**RILP (Rab-interacting lysosomal protein) in Homo sapiens**

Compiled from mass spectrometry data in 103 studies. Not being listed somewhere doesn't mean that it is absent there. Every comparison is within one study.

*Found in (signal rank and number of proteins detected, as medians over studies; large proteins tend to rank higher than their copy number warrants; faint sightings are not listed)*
• left ventricle myocardium; #280 of 2800 (1 study)
• decidua; #310 of 1900 (1 study)
• blood; #430 of 3400 (1 study)
• urinary bladder; #340 of 1600 (1 study)
• soleus muscle; #1100 of 4700 (2 studies, 660 to 1500)
• reticulocytes; #580 of 1200 (1 study)
• red blood cells; #490 of 800 (4 studies, 230 to 550)
• bone marrow reticulocytes; #800 of 1700 (1 study)
• hepatocytes; #1500 of 3800 (4 studies, 1100 to 1900)
• jejunal enterocytes; #2100 of 6200 (1 study)
• platelets; #1700 of 3500 (4 studies, 1300 to 2400)
• heart left ventricle; #2100 of 5500 (3 studies, 1100 to 2500)
• vertebra bone marrow; #2300 of 5400 (1 study)
• H460 cells; #2600 of 6500 (1 study)
• blood platelets; #1900 of 3700 (2 studies, 1800 to 2100)
• skull; #2300 of 5100 (1 study)
• HEL cells; #2400 of 5500 (1 study)
• left ventricle; #2300 of 5000 (5 studies, 2200 to 3500)
• vertebra; #2500 of 5700 (1 study)
• hematopoietic stem cells; #2000 of 3500 (1 study)
• skeletal muscle; #2300 of 4600 (2 studies)
• jejunal mucosa; #2800 of 6400 (1 study)
• liver spheroids; #2800 of 5900 (1 study)
• myocardium; #2800 of 6000 (1 study)
• imBMEP-A cells; #2200 of 3500 (1 study)
• monocyte-derived mature dendritic cells (Homo sapiens with Human alphaherpesvirus 1); #2400 of 3900 (1 study)
• interventricular septum; #2900 of 5400 (1 study)
• liver; #2900 of 5300 (7 studies, 1500 to 4800)
• pelvis; #3000 of 5400 (1 study)
• skull bone marrow; #2700 of 4300 (1 study)
• intestinal organoid monolayers (Homo sapiens with microbial community); #3300 of 6300 (1 study)
• SW1990 cells; #3800 of 7000 (1 study)
• iPSC-derived cardiomyocytes; #3600 of 6300 (2 studies, 3400 to 3800)
• pelvis bone marrow; #3300 of 5500 (1 study)
• bronchoalveolar lavage fluid; #3100 of 4600 (1 study)
• left atrium; #3300 of 5300 (1 study)
• colon goblet cells; #3800 of 6800 (1 study)
• right atrium; #3400 of 5200 (2 studies, 3200 to 3500)
• K562 cells; #3900 of 6900 (16 studies, middle half 3500 to 4300)
• cultured adipocytes; #3600 of 6000 (1 study)
• UT-7 cells; #3700 of 5900 (1 study)
• kidney tubulointerstitium; #4000 of 6800 (1 study)
• PANC-1 cells; #4400 of 8200 (2 studies, 3000 to 5800)
• VL-17A cells; #3900 of 6100 (1 study)
• HEL92.1.7 cells; #3800 of 5800 (1 study)
• kidney; #4100 of 6400 (1 study)
• peripheral blood mononuclear cells; #4200 of 6300 (1 study)
• metastatic pancreatic ductal adenocarcinoma tumor; #4700 of 7000 (1 study)
• transplanted colon organoids; #4600 of 6700 (1 study)
• breast; #4900 of 7300 (1 study)
• NCI-H660 cells; #5600 of 9500 (1 study)
• microglia; #5000 of 7200 (1 study)
• prostate cancer cells; #5800 of 9600 (1 study)
• 22Rv1 cells; #5000 of 7300 (1 study)
• colon organoids; #5100 of 7400 (1 study)
• LNCaP cells; #5700 of 8800 (1 study)
• NALM-6 cells; #5700 of 8100 (1 study)
• MDA-MB-231 cells; #6500 of 9400 (1 study)

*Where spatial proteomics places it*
• cytosol; NCI-H2009 cells, NCI-H727 cells

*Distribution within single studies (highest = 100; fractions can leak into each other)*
• SK-BR-3 cells 100, HCC1937 cells 43, HCC1187 cells 38, BT-549 cells 29, down to HCC1954 cells 13
• SUM149PT cells 100, BT-20 cells 74, HCC1143 cells 72, MDA-MB-157 cells 67, down to MCF7 cells 36
• HCC1937 cells 100, MDA-MB-231 cells 66, MDA-MB-468 cells 61, BT-549 cells 43, down to HCC2157 cells 29
• Kasumi-10 cells 100, RPMI-8402 cells 89, COG-LL-394h cells 83, Kasumi-2 cells 83, down to NALL-1 cells 20

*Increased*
• human A549 lung epithelial cells carrying an ISG15-promoter Renilla reporter (AIR cells) | wild-type IFN-beta 10x vs mock | quantified only in WT IFNb 10x (n=3)
• human A549 lung epithelial cells carrying an ISG15-promoter Renilla reporter (AIR cells) | IFN-beta deltaS13 1x vs mock | quantified only in dS13 IFNb 1x (n=3)
• human A549 lung epithelial cells carrying an ISG15-promoter Renilla reporter (AIR cells) | IFN-beta deltaS13 10x vs mock | quantified only in dS13 IFNb 10x (n=3)
• cultured human brain endothelial cells | interferon gamma vs untreated | quantified only in Brain IFNγ (n=3)
• primary human CD4 T cells | 100 U interferon-beta vs vehicle at time point 7 | 3.8-fold (n=4)
• primary human CD4 T cells | 1000 U interferon-beta vs vehicle at time point 7 | 4.5-fold (n=4)
• cultured human cells | FBL knockdown vs scrambled control, 96 h | 1.3-fold (n=3)
• adipocytes differentiated in culture from stromal vascular fraction cells of human subcutaneous adipose tissue | rosiglitazone vs solvent control | quantified only in rosiglitazone (n=7)
• FACS-sorted erythroid cells from in vitro differentiation of human CD34+ hematopoietic stem and progenitor cells | polychromatophilic stage vs late basophilic stage | 1.6-fold (n=4)
• FACS-sorted erythroid cells from in vitro differentiation of human CD34+ hematopoietic stem and progenitor cells | orthochromatic stage vs polychromatophilic stage | 1.7-fold (n=4)
• human hematopoietic stem cells cultured ex vivo | day 11 vs day 7 of culture | 2-fold (n=4)
• human imBMEP-A immortalized bone marrow erythroid progenitor cells | day 7 vs day 0 of differentiation | 3.1-fold (n=8)
• human iPSC-derived cardiomyocytes | day 60 vs day 5 of maturation, wild type | quantified only in WT day 60 flat (n=3)
• human jejunal enteroids derived from adult stem cells | apical-out suspension culture vs Matrigel culture, both in differentiation medium for 6 days | 7.5-fold (n=4)
• lysosomes isolated by Lyso-IP from human K562 CRISPRi cells (total lysosomal extract) | MYLIP knockdown vs non-targeting control | 1.6-fold (n=3)
• human LNCaP cells grown in charcoal-stripped serum medium | 10 nM R1881 vs ethanol vehicle | 2.3-fold (n=3)
• human PC3 prostate cancer cells vs human RWPE-1 benign prostate epithelial cells | PC3 prostate cancer cells vs benign RWPE-1 cells, both in MEM | 1.7-fold (n=3)
• human PC-3 prostate cancer cells | β-boswellic acid (50 µM, 48 h) vs untreated | 1.7-fold (n=3)
• human SEM B-cell acute lymphoblastic leukemia cells carrying an auxin-inducible degron on CTCF | CTCF degradation by IAA (48 h) vs untreated | 2-fold (n=3)
• in vitro differentiated human SGBS adipocytes | rosiglitazone vs DMSO (8 days) | 1.9-fold (n=3)
• in vitro differentiated human SGBS adipocytes | 10 µM TBBPS vs DMSO (8 days) | 1.7-fold (n=4)
• in vitro differentiated human SGBS adipocytes | 10 µM TCBPS vs DMSO (8 days) | 1.9-fold (n=4)
• human TOV-112D ovarian cancer cells treated with transfection reagent | tRNALeu(TAA) transfection vs no tRNA, both with 100 nM camptothecin | 2.3-fold (n=3)
• human naive pluripotent stem cells differentiated in 2D culture toward trophectoderm | 2% DMSO vs N2B27 medium without DMSO | 1.7-fold

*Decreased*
• surgically resected breast tissue from patients with triple-negative breast cancer | triple-negative breast tumor vs matched adjacent non-tumor tissue | 2.9-fold (n=9)
• human K562 chronic myeloid leukemia cells and their imatinib-resistant derivative ImR | imatinib-resistant ImR vs parental K562, both drug-free | 1.8-fold (n=4)
• left ventricular myocardial tissue of human adults | aortic valve stenosis vs mitral valve regurgitation | 1.8-fold (n=17)
• formalin-fixed paraffin-embedded liver tissue from patients with hepatocellular carcinoma | lymphocyte-rich hepatocellular carcinoma vs adjacent normal tissue | 2-fold (n=13)
• early-stage non-small cell lung cancer tumours | large cell neuroendocrine carcinoma vs adenocarcinoma | 1.4-fold (n=10)
• in vitro differentiated human SGBS adipocytes | 10 µM TBBPA vs DMSO (8 days) | 2.7-fold (n=4)
• urothelial bladder cancer tissue from patients | stage T1 grade 2-3 vs stage Ta grade 1 tumours | 2.7-fold (n=6)
• urothelial bladder cancer tissue from patients | stage T2-T3 grade 3 vs stage Ta grade 1 tumours | 2.7-fold (n=6)

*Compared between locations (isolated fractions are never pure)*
• human heart tissue biopsies from patients undergoing mitral valve surgery | left atrium vs left ventricle | 2-fold lower (n=3)
• Homo sapiens | skull vs pelvis | 1.6-fold higher (n=15)
• Homo sapiens | whole adipose tissue vs stromal vascular fraction | 1.7-fold higher (n=7)

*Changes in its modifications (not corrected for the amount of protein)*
• S314 phosphorylation (Q96NA2): washed blood platelets from healthy adult volunteers | CRP-XL (10 µg/ml, 5 min) vs resting | 1.3-fold lower (n=5)
• S314 and/or S315 phosphorylation (Q96NA2): differentiated human SGBS adipocytes at day 12 | 2 µM rosiglitazone vs solvent control | 40-fold higher (n=4)
• S314 and/or S315 phosphorylation (Q96NA2): differentiated human SGBS adipocytes at day 12 vs human SGBS preadipocytes | differentiated adipocytes (solvent) vs preadipocytes | 4.2-fold higher (n=4)
• S360 phosphorylation (Q96NA2): washed blood platelets from healthy adult volunteers | CRP-XL (10 µg/ml, 5 min) vs resting | 3.6-fold higher (n=5)